## Igkv9-120, Immunoglobulin kappa chain variable 9-120 in Mus musculus [P01639]

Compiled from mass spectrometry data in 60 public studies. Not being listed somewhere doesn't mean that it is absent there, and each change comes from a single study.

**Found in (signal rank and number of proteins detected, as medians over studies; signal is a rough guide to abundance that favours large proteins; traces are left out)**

• ascites [no. 160 of 1500 (2 studies)]
• blood serum [no. 170 of 840 (3 studies, 160 to 240)]
• blood plasma [no. 180 of 470 (16 studies, middle half 160 to 230)]
• feces (Mus musculus with microbial community) [no. 110 of 170 (1 study)]
• urine [no. 370 of 1300 (2 studies, 320 to 420)]
• blood plasma (Mus musculus with Candida albicans) [no. 230 of 450 (1 study)]
• bloodstream-form parasites (Trypanosoma brucei brucei with Mus musculus) [no. 1100 of 5300 (1 study)]
• bronchoalveolar lavage fluid [no. 630 of 1900 (2 studies, 130 to 1100)]
• cecal contents (microbial community with Mus musculus) [no. 730 of 1800 (1 study)]
• synovial fluid [no. 980 of 2000 (1 study)]
• cerebrospinal fluid [no. 1000 of 1800 (3 studies, 710 to 1200)]
• splenic red pulp macrophages [no. 2200 of 6400 (1 study)]
• spleen [no. 3000 of 8100 (3 studies, 2200 to 4700)]
• liver sinusoidal endothelial cells [no. 3000 of 6500 (1 study)]
• glomerulus [no. 3400 of 7400 (2 studies, 2000 to 4800)]
• colon [no. 3800 of 8200 (2 studies, 3200 to 4400)]
• cecum [no. 2800 of 4200 (1 study)]
• B cells [no. 3500 of 6000 (1 study)]
• epididymal white adipose tissue [no. 3100 of 4700 (2 studies, 1300 to 4900)]
• skeletal muscle [no. 3000 of 4600 (1 study)]
• subcutaneous white adipose tissue [no. 3800 of 6900 (2 studies, 3800 to 3900)]
• lung [no. 4400 of 7900 (3 studies, 2000 to 6100)]
• spleen B cells [no. 3700 of 5300 (1 study)]
• intestine [no. 4500 of 7800 (2 studies, 3900 to 5000)]
• visceral adipose tissue [no. 4900 of 8700 (1 study)]
• liver [no. 4500 of 7200 (4 studies, 3300 to 6000)]
• small intestine [no. 4500 of 6900 (1 study)]
• subcutaneous adipose tissue [no. 5400 of 8700 (1 study)]

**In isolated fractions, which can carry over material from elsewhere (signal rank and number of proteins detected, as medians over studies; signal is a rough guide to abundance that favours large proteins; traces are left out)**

• blood serum, extracellular vesicles (Mus musculus with Leishmania infantum) [no. 55 of 280 (1 study)]

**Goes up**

• 12 days after Trypanosoma brucei brucei infection vs before infection, in control Black mice, in blood plasma of C57BL/6 (Black) mice: 9-fold (n=3)
• 12 days after Trypanosoma brucei brucei infection vs before infection, in haptoglobin-knockout mice, in blood plasma of haptoglobin-knockout mice: 15-fold (n=3)
• malaria-associated ARDS at 9 days post-infection vs uninfected control, in serum of adult male DBA/2 mice: 3.2-fold (n=4)
• malaria-associated ARDS at 9 days post-infection vs uninfected control, in DTT/ACN-treated serum of adult male DBA/2 mice: 4.1-fold (n=4)
• malaria-associated ARDS at 9 days post-infection vs uninfected control, in TCA/acetone-precipitated serum of adult male DBA/2 mice: 5.5-fold (n=4)
• high-fat diet vs control diet, in faeces of mice: 2.7-fold (n=9)
• bleomycin (21 days) vs PBS, in wild type, in lung of adult C57BL/6J mice: 1.6-fold (n=3)
• cerulein-induced acute pancreatitis vs sham, in pancreas of mice: 4.5-fold (n=6)
• imiquimod with vehicle gel vs vehicle gel only, in back skin of adult mice: quantified only in IMQ + vehicle (n=6)
• aged vs young, in males, in tear fluid of C57BL/6 mice: 3.9-fold (n=11)

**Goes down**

• activated vs naive, in primary B cells from mouse lymph nodes: 4.8-fold (n=3)
• anti-CD40 (40 h) vs naive, in B cells purified from lymph nodes of adult C57BL/6 mice: 1.5-fold (n=3)
• anti-CD40 + IL-4 (40 h) vs naive, in B cells purified from lymph nodes of adult C57BL/6 mice: 2.2-fold (n=3)
• anti-IgM (40 h) vs naive, in B cells purified from lymph nodes of adult C57BL/6 mice: 2.3-fold (n=3)
• anti-IgM + anti-CD40 (40 h) vs naive, in B cells purified from lymph nodes of adult C57BL/6 mice: 2.5-fold (n=3); this study has 2 more such comparisons
• rapamycin vs control, in blood plasma of UM-HET3 mice: 1.9-fold (n=26)
• 5 days after Trypanosoma brucei brucei infection vs before infection, in control Black mice, in blood plasma of C57BL/6 (Black) mice: 4-fold (n=4)
• 24 h 2D culture of primary hepatocytes vs whole liver, in primary hepatocytes isolated from liver of adult male C57BL/6NTac mice and 2D-cultured vs liver of adult male C57BL/6NTac mice: quantified only in Liver (n=8)
• high-fat diet in low responders vs control diet, in subcutaneous white adipose tissue of adult male C57BL/6 mice: quantified only in control diet (n=5)
• female vs male, in young mice, in tear fluid of C57BL/6 mice: quantified only in young male (n=9)